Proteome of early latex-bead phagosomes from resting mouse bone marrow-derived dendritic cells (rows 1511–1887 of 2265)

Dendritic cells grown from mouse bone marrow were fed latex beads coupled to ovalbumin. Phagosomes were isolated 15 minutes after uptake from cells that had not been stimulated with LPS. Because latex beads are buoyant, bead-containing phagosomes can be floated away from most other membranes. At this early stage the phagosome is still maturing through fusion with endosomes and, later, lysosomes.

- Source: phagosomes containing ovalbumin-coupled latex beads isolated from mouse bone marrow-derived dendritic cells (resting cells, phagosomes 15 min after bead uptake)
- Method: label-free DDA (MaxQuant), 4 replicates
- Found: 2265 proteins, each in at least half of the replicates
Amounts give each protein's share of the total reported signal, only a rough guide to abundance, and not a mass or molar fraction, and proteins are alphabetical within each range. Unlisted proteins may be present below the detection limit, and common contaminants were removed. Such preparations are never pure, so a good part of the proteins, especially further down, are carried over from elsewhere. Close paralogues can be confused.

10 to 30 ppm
- Protein 1700112E06Rik (1700112E06Rik)
- ATP-binding cassette sub-family F member 1 (Abcf1)
- Phosphatidylserine lipase ABHD16A (Abhd16a)
- Abelson tyrosine-protein kinase 2 (Abl2)
- 3-ketoacyl-CoA thiolase, mitochondrial (Acaa2)
- Arf-GAP with coiled-coil, ANK repeat and PH domain-containing protein 1 (Acap1)
- ATP-citrate synthase (Acly)
- Cis-aconitate decarboxylase (Acod1)
- Fatty acid CoA ligase Acsl3 (Acsl3)
- Long-chain-fatty-acid--CoA ligase 4 (Acsl4)
- Disintegrin and metalloproteinase domain-containing protein 8 (Adam8)
- Double-stranded RNA-specific adenosine deaminase (Adar)
- ATPase family gene 2 protein homolog A (Afg2a)
- Mitochondrial inner membrane m-AAA protease component AFG3L2 (Afg3l2)
- Aminoacyl tRNA synthase complex-interacting multifunctional protein 1 (Aimp1)
- Rabankyrin-5 (Ankfy1)
- Protein Ankhd1 (Ankhd1)
- Ankyrin repeat and LEM domain-containing protein 2 (Ankle2)
- Rho GTPase-activating protein 31 (Arhgap31)
- Atlastin-2 (Atl2)
- Axl protein (Axl)
- Complement C1q subcomponent subunit C (C1qc)
- Calcyclin-binding protein (Cacybp)
- Multifunctional protein CAD (Cad)
- Calcium/calmodulin-dependent protein kinase type II subunit gamma (Camk2g)
- Carnosine N-methyltransferase (Carnmt1)
- Cyclin-T1 (Ccnt1)
- T-complex protein 1 subunit theta (Cct8)
- Vacuolar fusion protein CCZ1 homolog (Ccz1)
- CDC42 small effector protein 2 (Cdc42se2)
- Parafibromin (Cdc73)
- Cyclin-dependent kinase 18 (Cdk18)
- MICOS complex subunit Mic25 (Chchd6)
- Chitinase-like protein 3 (Chil3)
- CAP-Gly domain-containing linker protein 2 (Clip2)
- Protein canopy homolog 4 (Cnpy4)
- Cleavage and polyadenylation specificity factor subunit 6 (Cpsf6)
- Cold shock domain-containing protein E1 (Csde1)
- Cytokine receptor common subunit beta (Csf2rb)
- Chondroitin sulfate proteoglycan 4 (Cspg4)
- Cytoplasmic FMR1-interacting protein 1 (Cyfip1)
- Cytohesin-interacting protein (Cytip)
- Death-associated protein kinase 1 (Dapk1)
- ATP-dependent RNA helicase DDX18 (Ddx18)
- ATP-dependent RNA helicase DDX54 (Ddx54)
- Density-regulated protein (Denr)
- 7-dehydrocholesterol reductase (Dhcr7)
- DnaJ homolog subfamily B member 4 (Dnajb4)
- DnaJ homolog subfamily B member 6 (Dnajb6)
- DnaJ homolog subfamily C member 1 (Dnajc1)
- Docking protein 2 (Dok2)
- Developmentally-regulated GTP-binding protein 1 (Drg1)
- E3 ubiquitin-protein ligase DTX3L (Dtx3l)
- Deoxyuridine 5'-triphosphate nucleotidohydrolase (Dut)
- Cytoplasmic dynein 1 light intermediate chain 2 (Dync1li2)
- Enhancer of mRNA-decapping protein 3 (Edc3)
- EF-hand domain-containing protein D2 (Efhd2)
- Eukaryotic translation initiation factor 2A (Eif2a)
- Eukaryotic translation initiation factor 3 subunit E (Eif3e)
- Embigin (Emb)
- Transcription and mRNA export factor ENY2 (Eny2)
- Erlin-1 (Erlin1)
- Protein EVI2B (Evi2b)
- Exocyst complex component 6 (Exoc6)
- Fatty acid-binding protein 5 (Fabp5)
- Protein FAM117B (Fam117b)
- Extracellular serine/threonine protein kinase FAM20C (Fam20c)
- Tumor necrosis factor receptor superfamily member 6 (Fas)
- Fatty acid synthase (Fasn)
- Flap endonuclease 1 (Fen1)
- Tyrosine-protein kinase Fgr (Fgr)
- Fumarate hydratase, mitochondrial (Fh)
- Peptidyl-prolyl cis-trans isomerase FKBP1A (Fkbp1a)
- Peptidyl-prolyl cis-trans isomerase FKBP5 (Fkbp5)
- Fibronectin type III domain-containing protein 3B (Fndc3b)
- FERM domain-containing protein 4A (Frmd4a)
- pre-rRNA 2'-O-ribose RNA methyltransferase FTSJ3 (Ftsj3)
- Fragile X mental retardation syndrome-related protein 2 (Fxr2)
- FYVE and coiled-coil domain-containing protein 1 (Fyco1)
- GRB2-associated-binding protein 2 (Gab2)
- Transcriptional repressor p66-beta (Gatad2b)
- Guanylate-binding protein 7 (Gbp7)
- Glycerophosphodiester phosphodiesterase 1 (Gde1)
- ARF GTPase-activating protein GIT1 (Git1)
- Cytokine-like nuclear factor N-PAC (Glyr1)
- Glia maturation factor gamma (Gmfg)
- Guanine nucleotide-binding protein G(s) subunit alpha isoforms short (Gnas)
- Guanine nucleotide-binding protein subunit beta-4 (Gnb4)
- Golgin subfamily A member 7 (Golga7)
- Golgi integral membrane protein 4 (Golim4)
- Vesicle transport protein GOT1B (Golt1b)
- Golgi reassembly-stacking protein 2 (Gorasp2)
- General transcription factor IIF subunit 1 (Gtf2f1)
- H-2 class II histocompatibility antigen, A-U alpha chain (H2-Aa)
- Histone H2A type 1-H (H2ac12)
- 2-hydroxyacyl-CoA lyase 1 (Hacl1)
- HCLS1-associated protein X-1 (Hax1)
- Holocytochrome c-type synthase (Hccs)
- Hexokinase 1, isoform CRA_f (Hk1)
- Estradiol 17-beta-dehydrogenase 11 (Hsd17b11)
- Immunity-related GTPase family M protein 3 (Igtp)
- Interleukin-2 receptor subunit alpha (Il2ra)
- 2-hydroxyacyl-CoA lyase 2 (Ilvbl)
- Integrator complex subunit 12 (Ints12)
- Integrin alpha-V light chain (Itgav)
- Integral membrane protein 2B (Itm2b)
- Inositol 1,4,5-trisphosphate 3-kinase B (Itpkb)
- Inositol 1,4,5-trisphosphate-gated calcium channel ITPR3 (Itpr3)
- Uncharacterized protein KIAA1671 (Kiaa1671)
- Uncharacterized protein KIAA2013 (Kiaa2013)
- Protein Kif13b (Kif13b)
- Kinesin-like protein KIF1C (Kif1c)
- Kynurenine 3-monooxygenase (Kmo)
- Importin subunit beta-1 (Kpnb1)
- Low-density lipoprotein receptor (Ldlr)
- Low density lipoprotein receptor adapter protein 1 (Ldlrap1)
- LIM and senescent cell antigen-like-containing domain protein 1 (Lims1)
- Lysophosphatidylcholine acyltransferase 1 (Lpcat1)
- Leucine-rich PPR motif-containing protein, mitochondrial (Lrpprc)
- Volume-regulated anion channel subunit LRRC8A (Lrrc8a)
- Mucosa-associated lymphoid tissue lymphoma translocation protein 1 homolog (Malt1)
- Armet protein (Manf)
- Microtubule-associated protein 6 (Map6)
- Microtubule-associated protein RP/EB family member 1 (Mapre1)
- Lysosomal dipeptide transporter MFSD1 (Mfsd1)
- Monoglyceride lipase (Mgll)
- Ubiquitin carboxyl-terminal hydrolase MINDY-2 (Mindy2)
- Mortality factor 4-like protein 1 (Morf4l1)
- Motile sperm domain-containing protein 2 (Mospd2)
- Myosin phosphatase Rho-interacting protein (Mprip)
- Mitochondrial amidoxime reducing component 2 (Mtarc2)
- Multivesicular body subunit 12B (Mvb12b)
- Myeloid-derived growth factor (Mydgf)
- Unconventional myosin-XVIIIa (Myo18a)
- Alpha-N-acetylglucosaminidase (Naglu)
- Nck-associated protein 1-like (Nckap1l)
- Nuclear receptor coactivator 3 (Ncoa3)
- NADH dehydrogenase [ubiquinone] 1 alpha subcomplex subunit 8 (Ndufa8)
- NADH dehydrogenase [ubiquinone] 1 beta subcomplex subunit 7 (Ndufb7)
- NADH dehydrogenase [ubiquinone] iron-sulfur protein 4, mitochondrial (Ndufs4)
- Serine/threonine-protein kinase Nek7 (Nek7)
- NFAT activation molecule 1 (Nfam1)
- Protein Niban 1 (Niban1)
- Protein Niban 2 (Niban2)
- NPC intracellular cholesterol transporter 2 (Npc2)
- Nardilysin (Nrd1)
- Cytosolic Fe-S cluster assembly factor NUBP2 (Nubp2)
- FMR1-interacting protein NUFIP2 (Nufip2)
- Nuclear pore complex protein Nup93 (Nup93)
- UDP-N-acetylglucosamine--peptide N-acetylglucosaminyltransferase 110 kDa subunit (Ogt)
- Oxysterol-binding protein (Osbpl9)
- P2X purinoceptor 7 (P2rx7)
- Polyadenylate-binding protein 2 (Pabpn1)
- Phosphoprotein associated with glycosphingolipid-enriched microdomains 1 (Pag1)
- PAX3- and PAX7-binding protein 1 (Paxbp1)
- Poly(rC)-binding protein 2 (Pcbp2)
- 3-phosphoinositide-dependent protein kinase 1 (Pdpk1)
- Serine/threonine-protein phosphatase PGAM5, mitochondrial (Pgam5)
- 6-phosphogluconate dehydrogenase, decarboxylating (Pgd)
- Phosphatidylinositol 3-kinase (Pik3c3)
- 1-phosphatidylinositol 3-phosphate 5-kinase (Pikfyve)
- Type 2 phosphatidylinositol 4,5-bisphosphate 4-phosphatase (Pip4p2)
- Membrane-associated phosphatidylinositol transfer protein 1 (Pitpnm1)
- Probable pleckstrin homology domain-containing family N member 1 (Plekhn1)
- Perilipin-3 (Plin3)
- Peptidyl-prolyl cis-trans isomerase G (Ppig)
- RING-type E3 ubiquitin-protein ligase PPIL2 (Ppil2)
- Protein phosphatase 1M (Ppm1m)
- Serine/threonine-protein phosphatase PP1-alpha catalytic subunit (Ppp1ca)
- RelA-associated inhibitor (Ppp1r13l)
- PML-RARA-regulated adapter molecule 1 (Pram1)
- Pre-mRNA-splicing factor 18 (Prpf18)
- Pre-mRNA-processing factor 19 (Prpf19)
- U4/U6 small nuclear ribonucleoprotein Prp4 (Prpf4)
- Protein PRRC2B (Prrc2b)
- Prothymosin alpha (Ptma)
- Parathymosin (Ptms)
- Ras-related protein Rab-13 (Rab13)
- Ras-related protein Rab-2A (Rab2a)
- Ras-related protein Rab-32 (Rab32)
- Rab3 GTPase-activating protein catalytic subunit (Rab3gap1)
- Small ribosomal subunit protein RACK1 (Rack1)
- Splicing factor 45 (Rbm17)
- RNA-binding protein 27 (Rbm27)
- RNA-binding protein 28 (Rbm28)
- Regulator of chromosome condensation (Rcc1)
- Retinol dehydrogenase 11 (Rdh11)
- 2-5A-dependent ribonuclease (Rnasel)
- E3 ubiquitin-protein ligase RNF213 (Rnf213)
- Replication protein A 70 kDa DNA-binding subunit (Rpa1)
- Large ribosomal subunit protein eL37 (Rpl37)
- Large ribosomal subunit protein P2 (Rplp2)
- Regulation of nuclear pre-mRNA domain-containing protein 1A (Rprd1a)
- Arginine/serine-rich protein 1 (Rsrp1)
- RNA 3'-terminal phosphate cyclase (RtcA)
- Runt-related transcription factor 3 (Runx3)
- Scavenger receptor class F member 1 (Scarf1)
- SLP adapter and CSK-interacting membrane protein (Scimp)
- Signal peptidase complex catalytic subunit SEC11A (Sec11a)
- Protein Sec24b (Sec24b)
- Semaphorin-4A (Sema4a)
- Splicing factor 3A subunit 1 (Sf3a1)
- Splicing factor 3B subunit 6 (Sf3b6)
- SH3 domain-binding protein 2 (Sh3bp2)
- Signal-induced proliferation-associated protein 1 (Sipa1)
- Zinc transporter ZIP4 (Slc39a4)
- Sodium/hydrogen exchanger 1 (Slc9a1)
- Stromal membrane-associated protein 1 (Smap1)
- SWI/SNF complex subunit SMARCC1 (Smarcc1)
- Structural maintenance of chromosomes protein 1A (Smc1a)
- WD40 repeat-containing protein SMU1 (Smu1)
- Small nuclear ribonucleoprotein-associated protein B (Snrpb)
- Signal peptidase complex subunit 3 (Spcs3)
- Maspardin (Spg21)
- Testican-2 (Spock2)
- Serum response factor-binding protein 1 (Srfbp1)
- Signal recognition particle receptor subunit alpha (Srpra)
- STARD3 N-terminal-like protein (Stard3nl)
- Stromal interaction molecule 1 (Stim1)
- Stathmin (Stmn1)
- Syntaxin-2 (Stx2)
- Syntaxin-5 (Stx5)
- Inactive C-alpha-formylglycine-generating enzyme 2 (Sumf2)
- Transcription elongation factor SPT5 (Supt5h)
- Surfeit locus protein 6 (Surf6)
- Switch-associated protein 70 (Swap70)
- Synergin gamma (Synrg)
- Transducin beta-like protein 3 (Tbl3)
- Transforming growth factor beta-1 proprotein (Tgfb1)
- Transmembrane 9 superfamily member 2 (Tm9sf2)
- Transmembrane and coiled-coil domains protein 1 (Tmcc1)
- Transmembrane protein 106A (Tmem106a)
- Transmembrane protein 120A (Tmem120a)
- Transmembrane protein 168 (Tmem168)
- Transmembrane protein 205 (Tmem205)
- TMEM9 domain family, member B, isoform CRA_a (Tmem9b)
- MCG142017, isoform CRA_a (Tmtc3)
- Torsin-3A (Tor3a)
- Torsin-4A (Tor4a)
- Tripeptidyl-peptidase 2 (Tpp2)
- Transformer-2 protein homolog alpha (Tra2a)
- Tumor susceptibility gene 101 protein (Tsg101)
- Titin (Ttn)
- Elongation factor Tu, mitochondrial (Tufm)
- Nucleolar transcription factor 1 (Ubtf)
- UBX domain-containing protein 6 (Ubxn6)
- U3 small nucleolar RNA-associated protein 14 homolog A (Utp14a)
- Vacuolar protein sorting-associated protein 37B (Vps37b)
- Vacuolar protein sorting-associated protein 4A (Vps4a)
- Serine/threonine-protein kinase VRK1 (Vrk1)
- Exportin-1 (Xpo1)
- YTH domain-containing protein 1 (Ythdc1)
- Nuclear-interacting partner of ALK (Zc3hc1)
- E3 ubiquitin-protein ligase ZNRF2 (Znrf2)
- Zinc finger ZZ-type and EF-hand domain-containing protein 1 (Zzef1)

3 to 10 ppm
- 1-acyl-sn-glycerol-3-phosphate acyltransferase alpha (Agpat1)
- Acidic leucine-rich nuclear phosphoprotein 32 family member B (Anp32b)
- Arf-GAP with Rho-GAP domain, ANK repeat and PH domain-containing protein 1 (Arap1)
- Protein Arhgap9 (Arhgap9)
- Armadillo repeat-containing protein 10 (Armc10)
- Arrestin, beta 2 (Arrb2)
- BAG family molecular chaperone regulator 3 (Bag3)
- Bromodomain adjacent to zinc finger domain protein 2A (Baz2a)
- BLOC-1-related complex subunit 6 (Borcs6)
- Calpain-7 (Capn7)
- Coiled-coil domain-containing protein 124 (Ccdc124)
- Serine-rich coiled-coil domain-containing protein 2 (Ccser2)
- T-complex protein 1 subunit epsilon (Cct5)
- Tumor necrosis factor receptor superfamily member 5 (Cd40)
- Early activation antigen CD69 (Cd69)
- Cyclin-dependent kinase 11B (Cdk11b)
- Clathrin light chain B (Cltb)
- COMM domain-containing protein 10 (Commd10)
- Cytochrome c oxidase subunit 5A, mitochondrial (Cox5a)
- Copine-2 (Cpne2)
- Cullin-4B (Cul4b)
- Phospholipase DDHD1 (Ddhd1)
- ATP-dependent RNA helicase DDX39A (Ddx39a)
- Diacylglycerol O-acyltransferase 1 (Dgat1)
- DNA (cytosine-5)-methyltransferase 1 (Dnmt1)
- Dedicator of cytokinesis protein 4 (Dock4)
- Dolichol-phosphate mannosyltransferase subunit 1 (Dpm1)
- Dipeptidyl peptidase 4 (Dpp4)
- Endonuclease/exonuclease/phosphatase family domain-containing protein 1 (Eepd1)
- Eukaryotic translation initiation factor 3 subunit L (Eif3l)
- Eukaryotic translation initiation factor 4 gamma 3 (Eif4g3)
- ER membrane protein complex subunit 1 (Emc1)
- Epithelial-stromal interaction protein 1 (Epsti1)
- Endoplasmic reticulum lectin 1 (Erlec1)
- Exocyst complex component 2 (Exoc2)
- Four and a half LIM domains protein 1 (Fhl1)
- Filamin-C (Flnc)
- Far upstream element-binding protein 1 (Fubp1)
- Glutaminase kidney isoform, mitochondrial (Gls)
- COP9 signalosome complex subunit 1 (Gps1)
- Host cell factor 1 (Hcfc1)
- Histone deacetylase 4 (Hdac4)
- Neuron-specific calcium-binding protein hippocalcin (Hpca)
- Isocitrate dehydrogenase [NAD] subunit alpha, mitochondrial (Idh3a)
- Importin-5 (Ipo5)
- Tyrosine-protein kinase (Jak1)
- Kinesin light chain 1 (Klc1)
- Leucine--tRNA ligase, cytoplasmic (Lars1)
- Leucine-rich repeat flightless-interacting protein 2 (Lrrfip2)
- Lanosterol synthase (Lss)
- Cell growth-regulating nucleolar protein (Lyar)
- Alpha-mannosidase 2 (Man2a1)
- Dual specificity mitogen-activated protein kinase kinase 7 (Map2k7)
- E3 ubiquitin-protein ligase MARCHF7 (Marchf7)
- Neutrophil collagenase (Mmp8)
- Large ribosomal subunit protein mL55 (Mrpl55)
- Myotubularin-related protein 9 (Mtmr9)
- Myosin-14 (Myh14)
- Nuclear factor NF-kappa-B p105 subunit (Nfkb1)
- Putative ribosomal RNA methyltransferase NOP2 (Nop2)
- Nostrin (Nostrin)
- Neuropilin-1 (Nrp1)
- Nucleoporin NUP35 (Nup35)
- Protein odr-4 homolog (Odr4)
- Protein Pabpc4 (Pabpc4)
- Serine/threonine-protein kinase PAK 4 (Pak4)
- Propionyl-CoA carboxylase alpha chain, mitochondrial (Pcca)
- Pericentriolar material 1 protein (Pcm1)
- 28 kDa heat- and acid-stable phosphoprotein (Pdap1)
- Inactive tyrosine-protein kinase PEAK1 (Peak1)
- Peroxisomal membrane protein PEX13 (Pex13)
- Platelet factor 4 (Pf4)
- PHD finger protein 3 (Phf3)
- cAMP-dependent protein kinase catalytic subunit beta (Prkacb)
- PC4 and SFRS1-interacting protein (Psip1)
- 26S proteasome regulatory subunit 8 (Psmc5)
- 26S proteasome non-ATPase regulatory subunit 2 (Psmd2)
- Prostaglandin reductase-3 (Ptgr3)
- Apoptosis-associated speck-like protein containing a CARD (Pycard)
- RalA-binding protein 1 (Ralbp1)
- RNA-binding protein 34 (Rbm34)
- Ribosome biogenesis regulatory protein homolog (Rrs1)
- Arginine/serine-rich coiled-coil protein 2 (Rsrc2)
- SR-related and CTD-associated factor 4 (Scaf4)
- Retinoid-inducible serine carboxypeptidase (Scpep1)
- Protein SEC13 homolog (Sec13)
- Protein Sec24c (Sec24c)
- Selenocysteine insertion sequence-binding protein 2-like (Secisbp2l)
- Small glutamine-rich tetratricopeptide repeat-containing protein alpha (Sgta)
- SHC-transforming protein 1 (Shc1)
- NAD-dependent protein deacetylase sirtuin-2 (Sirt2)
- Zinc transporter 4 (Slc30a4)
- Solute carrier family 38 member 10 (Slc38a10)
- Anion exchange protein 2 (Slc4a2)
- SWI/SNF-related matrix-associated actin-dependent regulator of chromatin subfamily A member 5 (Smarca5)
- Protein SON (Son)
- Sphingosine kinase 2 (Sphk2)
- Kunitz-type protease inhibitor 1 (Spint1)
- Sprouty-related, EVH1 domain-containing protein 1 (Spred1)
- Protein Spryd3 (Spryd3)
- Sulfide:quinone oxidoreductase, mitochondrial (Sqor)
- Steroid receptor RNA activator 1 (Sra1)
- Sorcin (Sri)
- Signal transducer and activator of transcription 5B (Stat5b)
- STING ER exit protein (Steep1)
- Succinate--CoA ligase [ADP-forming] subunit beta, mitochondrial (Sucla2)
- Small ubiquitin-related modifier 1 (Sumo1)
- TBC1 domain family member 15 (Tbc1d15)
- Tubulin-specific chaperone E (Tbce)
- Transforming growth factor-beta-induced protein ig-h3 (Tgfbi)
- Transducin-like enhancer protein 3 (Tle3)
- Apoptosis-stimulating of p53 protein 2 (Tp53bp2)
- Tripartite motif-containing protein 14 (Trim14)
- E3 ubiquitin-protein ligase TRIM33 (Trim33)
- NEDD8-conjugating enzyme Ubc12 (Ube2m)
- U3 small nucleolar RNA-associated protein 15 homolog (Utp15)
- Proto-oncogene vav (Vav1)
- Vacuolar protein sorting-associated protein 33B (Vps33b)
- MCG16685, isoform CRA_d (Wtap)
- YLP motif-containing protein 1 (Ylpm1)
- 14-3-3 protein theta (Ywhaq)
- Zinc finger CCCH domain-containing protein 11A (Zc3h11a)